AP3M1 (AP-3 complex subunit mu-1) in Equus caballus

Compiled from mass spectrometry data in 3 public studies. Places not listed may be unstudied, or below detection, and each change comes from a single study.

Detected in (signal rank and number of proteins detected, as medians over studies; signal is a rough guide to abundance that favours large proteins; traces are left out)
articular cartilage | rank 1700 of 3000 (1 study)
superficial digital flexor tendon | rank 2300 of 4600 (1 study)
common digital extensor tendon | rank 2200 of 3800 (1 study)
right atrium | rank 2700 of 4800 (1 study)
deep digital flexor tendon | rank 2500 of 3900 (1 study)
left atrium | rank 2700 of 4500 (1 study)
left ventricle | rank 2800 of 4500 (1 study)
right ventricle | rank 2900 of 4600 (1 study)